# Cricetulus griseus Add1 – Adducin 1 [G3I0J3]

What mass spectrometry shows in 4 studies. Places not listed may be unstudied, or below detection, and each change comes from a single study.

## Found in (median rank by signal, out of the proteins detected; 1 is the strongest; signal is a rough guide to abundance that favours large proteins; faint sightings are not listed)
• CHO-K1 cells; rank 1300 of 3700 (4 studies, 570 to 2100)
• CHO-K1GS cells; rank 1800 of 4700 (1 study)

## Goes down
• non-antibody-producing CHO-K1GS cells grown in shake-flask culture | stationary phase (168 h) vs exponential growth phase (96 h) | 1.5x (n=4)